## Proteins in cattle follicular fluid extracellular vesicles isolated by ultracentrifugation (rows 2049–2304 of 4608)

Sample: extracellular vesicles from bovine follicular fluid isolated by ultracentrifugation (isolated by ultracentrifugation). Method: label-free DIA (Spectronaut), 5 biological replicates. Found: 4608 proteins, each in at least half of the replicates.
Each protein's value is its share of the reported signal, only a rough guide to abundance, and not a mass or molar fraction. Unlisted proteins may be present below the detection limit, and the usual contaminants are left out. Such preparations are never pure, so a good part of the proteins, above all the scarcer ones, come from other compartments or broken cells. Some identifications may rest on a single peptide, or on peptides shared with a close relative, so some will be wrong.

| gene name | protein id | description | abundance (ppm) | found in |
| --- | --- | --- | --- | --- |
| DBN1 | A0A4W2GXM9 | PDZ and LIM domain 7 | 25 | 5/5 |
| PFDN6 | A0A4W2BY81 | Prefoldin subunit 6 | 25 | 5/5 |
| CIAPIN1 | A0A4W2G4I5 | Anamorsin | 25 | 5/5 |
| ISG15 | A0A4W2EEE2 | ISG15 ubiquitin like modifier | 25 | 5/5 |
| LAS1L | A0A4W2HVV5 | LAS1 like ribosome biogenesis factor | 25 | 5/5 |
| WDR44 | A0A4W2I0K1 | WD repeat-containing protein 44 | 25 | 5/5 |
| NRBP1 | A0A4W2F5J4 | Nuclear receptor binding protein 1 | 25 | 5/5 |
| PDS5B | A0A4W2BMF4 | PDS5 cohesin associated factor B | 25 | 5/5 |
| FDFT1 | A0A4W2IN57 | Squalene synthase | 25 | 5/5 |
| SAMD5 | A0A4W2GQQ4 | Sterile alpha motif domain containing 5 | 25 | 3/5 |
| MON2 | A0A4W2DA62 | Protein MON2 homolog | 25 | 5/5 |
| OLFML2B | A0A4W2DFZ8 | Olfactomedin like 2B | 25 | 5/5 |
| PRKAR2A | A0A4W2I1P5 | Protein kinase cAMP-dependent type II regulatory subunit alpha | 25 | 5/5 |
| KIRREL1 | A0A4W2HX58 | Kirre like nephrin family adhesion molecule 1 | 25 | 5/5 |
| RAB3GAP2 | A0A4W2INZ5 | RAB3 GTPase activating non-catalytic protein subunit 2 | 25 | 5/5 |
| CHMP5 | A0A4W2D6W4 | Charged multivesicular body protein 5 | 25 | 5/5 |
| STXBP1 | A0A4W2G1C1 | Syntaxin binding protein 1 | 25 | 5/5 |
| GOT1 | A0A4W2C4M9 | Aspartate aminotransferase | 25 | 5/5 |
| LYPLA2 | A0A4W2F4W4 | palmitoyl-protein hydrolase | 25 | 5/5 |
| POGZ | A0A4W2DCP3 | Pogo transposable element derived with ZNF domain | 25 | 5/5 |
| IFT122 | A0A4W2IE54 | Intraflagellar transport 122 | 25 | 5/5 |
| GID8 | A0A4W2GEW7 | GID complex subunit 8 homolog | 25 | 5/5 |
| TSC2 | A0A4W2F7I5 | TSC complex subunit 2 | 25 | 5/5 |
| NES | A0A4W2FV45 | Nestin | 25 | 5/5 |
| VTI1A | A0A4W2G0W5 | Vesicle transport through interaction with t-SNAREs 1A | 25 | 5/5 |
| COPS5 | A0A4W2CIM7 | COP9 signalosome subunit 5 | 25 | 5/5 |
| CKM | A0A4W2CGU5 | creatine kinase | 25 | 5/5 |
| GAPDHS | A0A4W2CEF3 | Glyceraldehyde-3-phosphate dehydrogenase | 25 | 4/5 |
| UBE2Z | A0A4W2F921 | Ubiquitin conjugating enzyme E2 Z | 25 | 4/5 |
| CWF19L1 | A0A4W2C161 | CWF19 like cell cycle control factor 1 | 25 | 5/5 |
| BZW2 | A0A4W2DVR0 | Basic leucine zipper and W2 domains 2 | 25 | 5/5 |
| ANAPC4 | A0A4W2DCZ6 | Anaphase-promoting complex subunit 4 | 25 | 5/5 |
| ITGB6 | A0A4W2GG91 | Integrin beta | 25 | 4/5 |
| AK5 | A0A4W2H1B9 | Adenylate kinase 5 | 25 | 5/5 |
| ASNS | A0A4W2G0X7 | Asparagine synthetase [glutamine-hydrolyzing] | 25 | 5/5 |
| DDAH2 | A0A4W2HY08 | dimethylargininase | 25 | 5/5 |
| PALS2 | A0A4W2G0F4 | Membrane palmitoylated protein 6 | 25 | 5/5 |
| YPEL5 | A0A4W2CY29 | Protein yippee-like | 25 | 5/5 |
| MAPRE3 | A0A4W2H4A7 | Microtubule associated protein RP/EB family member 3 | 25 | 5/5 |
| TMX4 | A0A4W2FHF3 | Thioredoxin related transmembrane protein 4 | 25 | 5/5 |
| COL1A2 | A0A4W2DTI5 | Collagen type I alpha 2 chain | 25 | 5/5 |
| CTSV | A0A4W2G3J1 | Cathepsin V | 25 | 5/5 |
| ECI1 | A0A4W2F6R9 | Enoyl-CoA delta isomerase 1 | 25 | 5/5 |
| NDUFA4 | A0A4W2DA84 | NDUFA4 mitochondrial complex associated | 25 | 5/5 |
| ERGIC3 | A0A4W2EIK2 | Endoplasmic reticulum-Golgi intermediate compartment protein | 25 | 5/5 |
| ATP1B3 | A0A4W2F836 | Sodium/potassium-transporting ATPase subunit beta | 25 | 5/5 |
| VTI1B | A0A4W2F726 | Vesicle transport through interaction with t-SNAREs 1B | 25 | 5/5 |
| USP47 | A0A4W2FXM8 | Ubiquitin carboxyl-terminal hydrolase 47 | 25 | 5/5 |
| EMD | A0A4W2HSI7 | Emerin | 25 | 4/5 |
| BAG2 | A0A4W2BX77 | BCL2 associated athanogene 2 | 25 | 5/5 |
| MSH3 | A0A4W2E2J3 | MutS homolog 3 | 25 | 5/5 |
| ASCC2 | A0A4W2E357 | Activating signal cointegrator 1 complex subunit 2 | 25 | 5/5 |
| PPP4R1 | A0A4W2FJA8 | Protein phosphatase 4 regulatory subunit 1 | 25 | 5/5 |
| HNRNPH2 | A0A4W2G120 | Heterogeneous nuclear ribonucleoprotein H2 | 25 | 5/5 |
| EHD1 | A0A4W2BVS7 | EH domain containing 1 | 25 | 5/5 |
| ACADVL | A0A4W2GRX4 | Acyl-CoA dehydrogenase very long chain | 24 | 5/5 |
| ARFIP2 | A0A4W2CM25 | ADP ribosylation factor interacting protein 2 | 24 | 5/5 |
| DCAF1 | A0A4W2FEE7 | DDB1 and CUL4 associated factor 1 | 24 | 5/5 |
| A0A4W2F8B1 | A0A4W2F8B1 | Interleukin 17D | 24 | 5/5 |
| ARSK | A0A4W2IT38 | Arylsulfatase family member K | 24 | 5/5 |
| ADD3 | A0A4W2C181 | Adducin 3 | 24 | 5/5 |
| MANF | A0A4W2BZB6 | Mesencephalic astrocyte derived neurotrophic factor | 24 | 5/5 |
| ATP5MF | A0A4W2FVY1 | ATP synthase subunit f, mitochondrial | 24 | 5/5 |
| CREG1 | A0A4W2GN14 | Cellular repressor of E1A stimulated genes 1 | 24 | 5/5 |
| SF3B5 | A0A4W2GVG0 | Splicing factor 3B subunit 5 | 24 | 5/5 |
| CA2 | A0A4W2H8C7 | Carbonic anhydrase | 24 | 5/5 |
| NHLRC2 | A0A4W2DYR4 | NHL repeat containing 2 | 24 | 5/5 |
| VPS36 | A0A4W2GAE6 | Vacuolar protein-sorting-associated protein 36 | 24 | 5/5 |
| RUFY1 | A0A4W2HD18 | RUN and FYVE domain containing 1 | 24 | 5/5 |
| OARD1 | A0A4W2FDH8 | O-acyl-ADP-ribose deacylase 1 | 24 | 5/5 |
| UXT | A0A4W2HGF1 | Ubiquitously expressed prefoldin like chaperone | 24 | 5/5 |
| MAP2K1 | A0A4W2D4M5 | Mitogen-activated protein kinase kinase 1 | 24 | 5/5 |
| TNFAIP8L3 | A0A4W2EG52 | TNF alpha induced protein 8 like 3 | 24 | 4/5 |
| TGFBRAP1 | A0A4W2FMF6 | Transforming growth factor beta receptor associated protein 1 | 24 | 5/5 |
| NCBP2 | A0A4W2H995 | Nuclear cap-binding protein subunit 2 | 24 | 5/5 |
| RBM22 | A0A4W2DZV4 | Pre-mRNA-splicing factor RBM22 | 24 | 5/5 |
| ENPP2 | A0A4W2EAI2 | Ectonucleotide pyrophosphatase/phosphodiesterase 2 | 24 | 5/5 |
| CAPN7 | A0A4W2HPK0 | Calpain 7 | 24 | 5/5 |
| C7H5orf15 | A0A4W2DAS3 | Chromosome 7 C5orf15 homolog | 24 | 5/5 |
| DOCK11 | A0A4W2G5M7 | Dedicator of cytokinesis 11 | 24 | 5/5 |
| PTBP1 | A0A4W2IQQ2 | Polypyrimidine tract-binding protein 1 | 24 | 5/5 |
| IDE | A0A4W2GXV7 | Insulin degrading enzyme | 24 | 5/5 |
| MEST | A0A4W2CUK2 | Mesoderm specific transcript | 24 | 5/5 |
| STARD10 | A0A4W2CIT5 | StAR related lipid transfer domain containing 10 | 24 | 5/5 |
| MVB12B | A0A4W2G3C1 | Multivesicular body subunit 12B | 24 | 5/5 |
| GEMIN4 | A0A4W2FXB6 | Gem nuclear organelle associated protein 4 | 24 | 5/5 |
| IWS1 | A0A4W2DI01 | Interacts with SUPT6H, CTD assembly factor 1 | 24 | 4/5 |
| COG3 | A0A4W2BQ37 | Conserved oligomeric Golgi complex subunit 3 | 24 | 5/5 |
| ITPA | A0A4W2EAC1 | Inosine triphosphate pyrophosphatase | 24 | 5/5 |
| SH3BP4 | A0A4W2D8X0 | SH3 domain binding protein 4 | 24 | 5/5 |
| YTHDC1 | A0A4W2EWG3 | YTH domain-containing family protein | 24 | 5/5 |
| SLC16A1 | A0A4W2G637 | Solute carrier family 16 member 1 | 24 | 5/5 |
| PKN1 | A0A4W2GD60 | protein kinase C | 24 | 5/5 |
| ZFYVE16 | A0A4W2H4U1 | Zinc finger FYVE domain-containing protein | 24 | 5/5 |
| SNAPIN | A0A4W2FBI6 | SNARE-associated protein Snapin | 24 | 5/5 |
| SUGP2 | A0A4W2FNA5 | SURP and G-patch domain containing 2 | 24 | 5/5 |
| CNOT11 | A0A4W2FQH6 | CCR4-NOT transcription complex subunit 11 | 24 | 5/5 |
| PLD3 | A0A4W2FYD6 | Phospholipase D family member 3 | 24 | 5/5 |
| SH3GL3 | A0A4W2CNL3 | SH3 domain containing GRB2 like 3, endophilin A3 | 24 | 5/5 |
| GNPDA1 | A0A4W2HVV2 | Glucosamine-6-phosphate isomerase | 24 | 5/5 |
| CUL4B | A0A4W2I0A5 | Cullin 4B | 24 | 5/5 |
| ARMC8 | A0A4W2EZF5 | Armadillo repeat-containing protein 8 | 24 | 5/5 |
| DHX36 | A0A4W2HDA4 | RNA helicase | 24 | 5/5 |
| RHOC | A0A4W2D3R3 | Ras homolog family member C | 24 | 5/5 |
| VTA1 | A0A4W2EHM8 | Vesicle trafficking 1 | 24 | 5/5 |
| SP3 | A0A4W2H514 | Sp3 transcription factor | 24 | 4/5 |
| CMTR1 | A0A4W2C071 | Cap-specific mRNA (nucleoside-2'-O-)-methyltransferase 1 | 24 | 5/5 |
| MCRIP1 | A0A4W2CB54 | MAPK regulated corepressor interacting protein 1 | 24 | 5/5 |
| STRN3 | A0A4W2EAD1 | Striatin 3 | 24 | 5/5 |
| FSHR | A0A4W2HZ89 | Follicle-stimulating hormone receptor | 24 | 5/5 |
| TBCE | A0A4W2GPE1 | Tubulin-specific chaperone E | 24 | 5/5 |
| TPX2 | A0A4W2GVQ0 | TPX2 microtubule nucleation factor | 24 | 5/5 |
| ACADS | A0A4W2H5V8 | Acyl-CoA dehydrogenase short chain | 24 | 5/5 |
| CTNND1 | A0A4W2GQS9 | Catenin delta 1 | 24 | 5/5 |
| THOC3 | A0A4W2C551 | THO complex 3 | 24 | 5/5 |
| TSPAN14 | A0A4W2BSV2 | Tetraspanin | 24 | 5/5 |
| LIG3 | A0A4W2I3D2 | DNA ligase | 24 | 5/5 |
| MYCBP2 | A0A4W2H8A7 | RCR-type E3 ubiquitin transferase | 24 | 5/5 |
| CAT | A0A4W2FX35 | Catalase | 24 | 5/5 |
| WDR48 | A0A4W2GQX7 | WD repeat-containing protein 48 | 24 | 5/5 |
| PPP3R1 | A0A4W2D3D0 | WD repeat domain 92 | 24 | 5/5 |
| EXOC1 | A0A4W2FBL9 | Exocyst complex component 1 | 24 | 5/5 |
| SNRPA | A0A4W2CER6 | U1 small nuclear ribonucleoprotein A | 24 | 5/5 |
| PIH1D1 | A0A4W2H1D9 | PIH1 domain containing 1 | 24 | 5/5 |
| NELFCD | A0A4W2I2T9 | Negative elongation factor complex member C/D | 24 | 5/5 |
| CAMK2D | A0A4W2DNR6 | calcium/calmodulin-dependent protein kinase | 24 | 5/5 |
| FADD | A0A4W2GNN7 | FAS-associated death domain protein | 24 | 5/5 |
| INTS9 | A0A4W2ENK2 | Integrator complex subunit 9 | 24 | 5/5 |
| TRAPPC6B | A0A4W2GYG7 | Trafficking protein particle complex 6B | 24 | 5/5 |
| SWAP70 | A0A4W2CNL7 | Switching B cell complex subunit SWAP70 | 24 | 5/5 |
| AIFM2 | A0A4W2G522 | Apoptosis inducing factor mitochondria associated 2 | 24 | 5/5 |
| BPNT2 | A0A4W2I8L0 | Inositol monophosphatase domain containing 1 | 24 | 5/5 |
| SNF8 | A0A4W2BZI7 | Vacuolar-sorting protein SNF8 | 24 | 5/5 |
| HEXA | A0A4W2D332 | Beta-hexosaminidase | 24 | 5/5 |
| SARNP | A0A4W2F4R5 | SAP domain containing ribonucleoprotein | 24 | 5/5 |
| CRYAB | A0A4W2I814 | Alpha-crystallin B chain | 23 | 5/5 |
| PTPN12 | A0A4W2IE17 | Tyrosine-protein phosphatase non-receptor type 12 | 23 | 4/5 |
| STX16 | A0A4W2GNB7 | Syntaxin 16 | 23 | 5/5 |
| PSMG2 | A0A4W2BVW5 | Proteasome assembly chaperone 2 | 23 | 5/5 |
| EIF6 | A0A4W2EM38 | Eukaryotic translation initiation factor 6 | 23 | 5/5 |
| AGL | A0A4W2FEF2 | Glycogen debranching enzyme | 23 | 5/5 |
| CRABP2 | A0A4W2DJ24 | Cellular retinoic acid binding protein 2 | 23 | 5/5 |
| PNO1 | A0A4W2H9C3 | Partner of NOB1 homolog | 23 | 5/5 |
| C2CD5 | A0A4W2F8E3 | C2 calcium dependent domain containing 5 | 23 | 5/5 |
| USP4 | A0A4W2CCW2 | Ubiquitin carboxyl-terminal hydrolase | 23 | 5/5 |
| GRB2 | A0A4W2CKJ4 | Growth factor receptor bound protein 2 | 23 | 5/5 |
| AKAP9 | A0A4W2FNG2 | A-kinase anchoring protein 9 | 23 | 5/5 |
| MAPKBP1 | A0A4W2H2B5 | Mitogen-activated protein kinase binding protein 1 | 23 | 5/5 |
| FAM234B | A0A4W2FGZ7 | Family with sequence similarity 234 member B | 23 | 5/5 |
| VPS26B | A0A4W2H094 | VPS26, retromer complex component B | 23 | 5/5 |
| PPIP5K2 | A0A4W2F4X7 | Inositol hexakisphosphate and diphosphoinositol-pentakisphosphate kinase | 23 | 5/5 |
| ASH2L | A0A4W2BY38 | ASH2 like, histone lysine methyltransferase complex subunit | 23 | 5/5 |
| NUDT16 | A0A4W2DFC1 | Nudix hydrolase 16 | 23 | 5/5 |
| BCCIP | A0A4W2I5A8 | BRCA2 and CDKN1A-interacting protein | 23 | 4/5 |
| PGLYRP1 | B5T254 | Peptidoglycan-recognition protein | 23 | 5/5 |
| ZNRD2 | A0A4W2E9U2 | Zinc ribbon domain containing 2 | 23 | 5/5 |
| RAB3GAP1 | A0A4W2HU79 | Rab3 GTPase-activating protein catalytic subunit | 23 | 5/5 |
| LUC7L3 | A0A4W2C0X3 | LUC7 like 3 pre-mRNA splicing factor | 23 | 5/5 |
| SDC4 | A0A4W2EKW8 | Syndecan | 23 | 5/5 |
| RAP1GDS1 | A0A4W2DF42 | Rap1 GTPase-GDP dissociation stimulator 1 | 23 | 5/5 |
| ZCCHC3 | A0A4W2DDI0 | Zinc finger CCHC-type containing 3 | 23 | 5/5 |
| PPP2R5D | A0A4W2C188 | Serine/threonine-protein phosphatase 2A 56 kDa regulatory subunit | 23 | 5/5 |
| GNB1L | A0A4W2G664 | G protein subunit beta 1 like | 23 | 5/5 |
| UROD | A0A4W2FJ70 | Uroporphyrinogen decarboxylase | 23 | 5/5 |
| NASP | A0A4W2HHQ5 | Nuclear autoantigenic sperm protein | 23 | 5/5 |
| LUC7L | A0A4W2DL21 | LUC7 like | 23 | 5/5 |
| EIF2B2 | A0A4W2ER13 | Eukaryotic translation initiation factor 2B subunit beta | 23 | 5/5 |
| STAU2 | A0A4W2G7S4 | Double-stranded RNA-binding protein Staufen homolog 2 | 23 | 5/5 |
| PRPSAP2 | A0A4W2C505 | Phosphoribosyl pyrophosphate synthetase associated protein 2 | 23 | 5/5 |
| HDAC2 | A0A4W2FEN0 | Histone deacetylase 2 | 23 | 5/5 |
| ABRAXAS2 | A0A4W2I8K6 | Abraxas 2, BRISC complex subunit | 23 | 5/5 |
| INPP4A | A0A4W2FX79 | phosphatidylinositol-3,4-bisphosphate 4-phosphatase | 23 | 5/5 |
| PTRH2 | A0A4W2GUV2 | aminoacyl-tRNA hydrolase | 23 | 5/5 |
| NELFB | A0A4W2H2Q2 | Negative elongation factor complex member B | 23 | 5/5 |
| DERL1 | A0A4W2CZK2 | Derlin | 23 | 5/5 |
| S100A10 | A0A4W2ISK3 | Protein S100-A10 | 23 | 5/5 |
| COMMD2 | A0A4W2HAT2 | COMM domain containing 2 | 23 | 5/5 |
| PI4K2A | A0A4W2DWH8 | Phosphatidylinositol 4-kinase type 2 | 23 | 5/5 |
| KIAA1671 | A0A4W2F4X1 | KIAA1671 ortholog | 23 | 5/5 |
| A0A4W2EB55 | A0A4W2EB55 | Trans-golgi network protein 2 | 23 | 5/5 |
| THOC6 | A0A4W2F9W3 | THO complex 6 | 23 | 5/5 |
| PRPF40A | A0A4W2GBE5 | Pre-mRNA processing factor 40 homolog A | 23 | 5/5 |
| RANBP9 | A0A4W2H757 | RAN binding protein 9 | 23 | 5/5 |
| ANKS1A | A0A4W2FNH7 | Ankyrin repeat and sterile alpha motif domain containing 1A | 23 | 5/5 |
| TPBG | A0A4W2FSJ2 | Trophoblast glycoprotein | 23 | 5/5 |
| TMED2 | A0A4W2CDZ8 | Transmembrane p24 trafficking protein 2 | 23 | 5/5 |
| SPON2 | A0A4W2F9E3 | Spondin 2 | 23 | 5/5 |
| SYNPO | A0A4W2I7D1 | Synaptopodin | 23 | 5/5 |
| CSNK1G2 | A0A4W2DAF9 | non-specific serine/threonine protein kinase | 23 | 5/5 |
| SMAP1 | A0A4W2GJP9 | Small ArfGAP 1 | 23 | 5/5 |
| PPP4R3A | A0A4W2C7T7 | Protein phosphatase 4 regulatory subunit 3A | 23 | 5/5 |
| TMEM30A | A0A4W2HN37 | Cell cycle control protein | 23 | 5/5 |
| RELA | A0A4W2G1M4 | RELA proto-oncogene, NF-kB subunit | 23 | 5/5 |
| LRRC57 | A0A4W2GZK8 | Leucine rich repeat containing 57 | 23 | 5/5 |
| RAP2A | A0A4W2ECV2 | Ras-related protein Rap-2 | 23 | 5/5 |
| ANGPTL4 | A0A4W2FH25 | Angiopoietin like 4 | 23 | 5/5 |
| CHD3 | A0A4W2GF20 | DNA helicase | 23 | 5/5 |
| CTPS2 | A0A4W2IJS5 | CTP synthase | 23 | 5/5 |
| MCMBP | A0A4W2C6A8 | Mini-chromosome maintenance complex-binding protein | 23 | 5/5 |
| YIPF5 | A0A4W2G4U4 | Yip1 domain family member 5 | 23 | 5/5 |
| ZNF280C | A0A4W2GKW0 | Zinc finger protein 280C | 23 | 5/5 |
| EXOSC10 | A0A4W2I6N7 | Exosome component 10 | 23 | 5/5 |
| NHP2 | A0A4W2ETV0 | Ribonucloprotein | 23 | 5/5 |
| ENAH | A0A4W2H4B6 | ENAH actin regulator | 23 | 5/5 |
| CDIPT | A0A4W2BPL0 | CDP-diacylglycerol--inositol 3-phosphatidyltransferase | 23 | 5/5 |
| ADD1 | A0A4W2D650 | Adducin 1 | 23 | 5/5 |
| MAPK9 | A0A4W2F5P8 | Stress-activated protein kinase JNK | 23 | 5/5 |
| NPTN | A0A4W2DMM5 | Neuroplastin | 23 | 5/5 |
| CD2BP2 | A0A4W2GYM7 | CD2 cytoplasmic tail binding protein 2 | 23 | 5/5 |
| BPGM | A0A4W2CUZ9 | Phosphoglycerate mutase | 23 | 5/5 |
| DPP9 | A0A4W2D0U2 | Dipeptidyl peptidase 9 | 23 | 5/5 |
| DST | A0A4W2G305 | Dystonin | 23 | 5/5 |
| FARP1 | A0A4W2IM47 | FERM, ARH/RhoGEF and pleckstrin domain protein 1 | 23 | 5/5 |
| LIX1L | A0A4W2IFG3 | RNA-binding protein 8A | 23 | 5/5 |
| MESD | A0A4W2FWC4 | LRP chaperone MESD | 23 | 5/5 |
| VASN | A0A4W2FCR4 | Vasorin | 23 | 5/5 |
| ZMIZ2 | A0A4W2G7E4 | Zinc finger MIZ-type containing 2 | 23 | 5/5 |
| LAMC1 | A0A4W2IP79 | Laminin subunit gamma 1 | 23 | 5/5 |
| DDX18 | A0A4W2FQX8 | ATP-dependent RNA helicase | 23 | 5/5 |
| KCMF1 | A0A4W2EJ99 | E3 ubiquitin-protein ligase KCMF1 | 23 | 5/5 |
| CYTH1 | A0A4W2E5S3 | Cytohesin 1 | 23 | 5/5 |
| GLA | A0A4W2G1U0 | Alpha-galactosidase | 22 | 5/5 |
| TCERG1 | A0A4W2DK05 | Transcription elongation regulator 1 | 22 | 5/5 |
| ATP11C | A0A4W2GVG1 | Phospholipid-transporting ATPase | 22 | 5/5 |
| WDR81 | A0A4W2FRG7 | WD repeat domain 81 | 22 | 5/5 |
| TKFC | A0A4W2HH58 | Triokinase/FMN cyclase | 22 | 5/5 |
| OTULIN | A0A4W2HBN0 | OTU deubiquitinase with linear linkage specificity | 22 | 5/5 |
| ALG5 | A0A4W2G8C1 | dolichyl-phosphate beta-glucosyltransferase | 22 | 4/5 |
| COG7 | A0A4W2GC04 | Conserved oligomeric Golgi complex subunit 7 | 22 | 5/5 |
| CCDC22 | A0A4W2FI87 | Coiled-coil domain-containing protein 22 | 22 | 5/5 |
| HSPH1 | A0A4W2FHS0 | Heat shock protein 105 kDa | 22 | 5/5 |
| HSPA9 | A0A4W2FQ02 | Stress-70 protein, mitochondrial | 22 | 5/5 |
| MAP2K2 | A0A4W2D5U5 | Mitogen-activated protein kinase kinase 2 | 22 | 5/5 |
| MSI2 | A0A4W2H3Y6 | Musashi RNA binding protein 2 | 22 | 5/5 |
| GABPA | A0A4W2F084 | GA binding protein transcription factor subunit alpha | 22 | 5/5 |
| PLA1A | A0A4W2END8 | ADP-ribosylarginine hydrolase | 22 | 5/5 |
| NR5A1 | A0A4W2G7K4 | Nuclear receptor subfamily 5 group A member 1 | 22 | 5/5 |
| TMX3 | A0A4W2I633 | Thioredoxin related transmembrane protein 3 | 22 | 5/5 |
| SRSF2 | A0A4W2HER7 | Serine and arginine rich splicing factor 2 | 22 | 5/5 |
| UBAP2 | A0A4W2GJ62 | Ubiquitin associated protein 2 | 22 | 5/5 |
| DKKL1 | A0A4W2H3H5 | Dickkopf like acrosomal protein 1 | 22 | 5/5 |
| TPM2 | A0A4W2EHP7 | Tropomyosin 2 | 22 | 5/5 |
| PPFIBP1 | A0A4W2DDN5 | PPFIA binding protein 1 | 22 | 5/5 |
| CIAO3 | A0A4W2H0P3 | Cytosolic iron-sulfur assembly component 3 | 22 | 5/5 |
| CRLF3 | A0A4W2GAU2 | Cytokine receptor like factor 3 | 22 | 5/5 |
| HEATR3 | A0A4W2E5X4 | HEAT repeat containing 3 | 22 | 5/5 |
| METAP1 | A0A4W2DKL5 | Methionine aminopeptidase | 22 | 5/5 |
| FITM2 | A0A4W2CYC1 | Fat storage inducing transmembrane protein 2 | 22 | 5/5 |
| SEMA7A | A0A4W2HFE2 | Semaphorin 7A (John Milton Hagen blood group) | 22 | 5/5 |
| FAH | A0A4W2FXC3 | Fumarylacetoacetase | 22 | 5/5 |
| CCDC134 | A0A4W2CHW1 | Coiled-coil domain containing 134 | 22 | 5/5 |
| TFEB | A0A4W2C4A1 | Mediator of RNA polymerase II transcription subunit 20 | 22 | 5/5 |
| NUP43 | A0A4W2GIF3 | Nucleoporin 43 | 22 | 5/5 |
| ALDH6A1 | A0A4W2ER77 | Aldehyde dehydrogenase 6 family member A1 | 22 | 5/5 |
| NAPG | A0A4W2FHC2 | NSF attachment protein gamma | 22 | 5/5 |
| ERAP1 | A0A4W2H7V6 | Aminopeptidase | 22 | 5/5 |